Rattus norvegicus Sushi, von Willebrand factor type A, EGF and pentraxin domain-containing protein 1 (Svep1)

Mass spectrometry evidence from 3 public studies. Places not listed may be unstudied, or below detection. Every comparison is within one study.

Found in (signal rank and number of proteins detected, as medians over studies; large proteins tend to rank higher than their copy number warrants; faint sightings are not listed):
bone marrow mesenchymal stromal cells: rank 2800 of 7300 (1 study)
primitive heart tube: rank 4500 of 7100 (1 study)
heart primordium: rank 4600 of 7200 (1 study)

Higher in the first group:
7-day myotubes vs undifferentiated myoblasts, in membrane-enriched fraction of rat L6 myoblast cell line differentiated into myotubes: 1.5-fold (n=3)